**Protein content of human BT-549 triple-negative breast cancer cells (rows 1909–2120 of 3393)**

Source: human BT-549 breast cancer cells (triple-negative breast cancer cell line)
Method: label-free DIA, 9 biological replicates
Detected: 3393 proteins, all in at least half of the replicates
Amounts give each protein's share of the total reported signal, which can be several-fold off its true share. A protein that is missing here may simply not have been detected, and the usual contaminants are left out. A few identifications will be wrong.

rank	symbol	amount (ppm)
1909	PAPSS2	53
1910	STXBP1	53
1911	LAMTOR1	53
1912	PTCD3	53
1913	FOXK1	53
1914	LYAR	52
1915	CHAMP1	52
1916	MSH2	52
1917	HDHD5	52
1918	GPD2	52
1919	TSN	52
1920	UBE2Z	52
1921	COL5A1	52
1922	BUD31	52
1923	FLOT1	52
1924	SIRPA	52
1925	NOP16	52
1926	NDUFAB1	52
1927	PPCS	52
1928	MAP2K1	52
1929	PXN	51
1930	ECI1	51
1931	ERLIN1	51
1932	YTHDF3	51
1933	SORD	51
1934	SLC29A1	51
1935	CHLSN	51
1936	NCK1	51
1937	PTGES2	51
1938	ATP2C1	51
1939	CSRP2	51
1940	SNRNP40	51
1941	NUP153	51
1942	SMARCB1	51
1943	TMED1	51
1944	FDX1	51
1945	ANO10	51
1946	TOR1A	51
1947	SECTM1	51
1948	SCO2	50
1949	ZFPL1	50
1950	PGM2	50
1951	RANBP3	50
1952	AFG3L2	50
1953	LPCAT1	50
1954	SON	50
1955	RAD23A	50
1956	TAX1BP1	50
1957	MMS19	50
1958	ATG3	50
1959	CUL4A	50
1960	ACAA1	50
1961	LMAN2L	50
1962	GFPT2	50
1963	PABPN1/BCL2L2	50
1964	IAH1	50
1965	NIBAN1	50
1966	HGH1	49
1967	ZC3H18	49
1968	CD81	49
1969	MYCBP	49
1970	APLP2	49
1971	AP3S1	49
1972	PTK7	49
1973	DLGAP4	49
1974	DCUN1D1	49
1975	DNAJC3	49
1976	PDS5A	49
1977	BPNT1	49
1978	ALG5	49
1979	SPATS2L	49
1980	SCYL1	49
1981	CCAR1	49
1982	LLGL1	49
1983	GCLM	49
1984	UCHL3	49
1985	SPR	49
1986	NCAPH	49
1987	CDK2	49
1988	TUBGCP3	49
1989	SLC43A3	49
1990	RAVER1	49
1991	CHMP1A	49
1992	PYCR2	48
1993	PACSIN3	48
1994	OCLN	48
1995	SKIC8	48
1996	GCDH	48
1997	WTAP	48
1998	AGK	48
1999	QTRT1	48
2000	RCOR1	48
2001	COL4A1	48
2002	PELP1	48
2003	TBCD	47
2004	WDR36	47
2005	AGTRAP	47
2006	TSR1	47
2007	ACACA	47
2008	PTPN11	47
2009	WDR12	47
2010	CDK4	47
2011	IPO9	47
2012	HCCS	47
2013	ABHD14B	47
2014	HELZ2	47
2015	SEC24D	47
2016	SEC16A	47
2017	TNC	47
2018	UBTF	47
2019	RANBP6	47
2020	AIP	46
2021	C19orf53	46
2022	RTL8C	46
2023	PAXX	46
2024	ADNP	46
2025	PDLIM2	46
2026	NIP7	46
2027	FAM3C	46
2028	PEF1	46
2029	PPP2R5D	46
2030	DCPS	46
2031	WDR70	46
2032	SMTN	46
2033	GOLGB1	46
2034	ACSL1	45
2035	ARHGEF1	45
2036	ZNF428	45
2037	HOOK3	45
2038	MAPK14	45
2039	MRPL47	45
2040	NCEH1	45
2041	ELOVL1	45
2042	PDCD10	45
2043	GRB2	45
2044	THBS3	45
2045	BABAM1	45
2046	PDS5B	45
2047	SRPRA	45
2048	EPS8	45
2049	BRIX1	44
2050	CUL2	44
2051	MALT1	44
2052	CYB5R1	44
2053	NEK7	44
2054	RBM17	44
2055	PCM1	44
2056	DCLK1	44
2057	DDX27	44
2058	NKRF	44
2059	NAT10	44
2060	NEMP1	44
2061	LIN7C	44
2062	NPTN	43
2063	DHX29	43
2064	HDAC2	43
2065	TATDN1	43
2066	NFIC	43
2067	KCTD12	43
2068	SNW1	43
2069	ACTA2/ACTC1	43
2070	NEDD4	43
2071	TEX264	43
2072	NDUFB10	43
2073	SMARCD1	43
2074	MAD2L1	43
2075	PHAX	43
2076	FAM120A	43
2077	RAB13	43
2078	FAM98A	43
2079	CHCHD2/CHCHD2P9	43
2080	TIA1	42
2081	OGT	42
2082	IFI35	42
2083	UGGT2	42
2084	HS2ST1	42
2085	PSEN2	42
2086	FTO	42
2087	ATP6V1E1	42
2088	MCMBP	42
2089	FAM114A1	42
2090	ZC3H11A	42
2091	C11orf98	42
2092	NFIX	42
2093	GBF1	42
2094	ACBD3	42
2095	NDUFB4	42
2096	PFKL	42
2097	RBMS1	41
2098	SRA1	41
2099	CBS	41
2100	CCDC47	41
2101	USP7	41
2102	TRPS1	41
2103	PTPN1	41
2104	RUFY1	41
2105	DPY30	41
2106	NDRG3	41
2107	MRPS26	41
2108	LRRFIP1	41
2109	CRAT	41
2110	MAP7D3	41
2111	APOO	41
2112	OPA1	41
2113	MRPL43	41
2114	PTPRK	41
2115	NDUFB9	40
2116	MRPL3	40
2117	PLCG1	40
2118	POLR1A	40
2119	TTYH3	40
2120	NDUFA6	40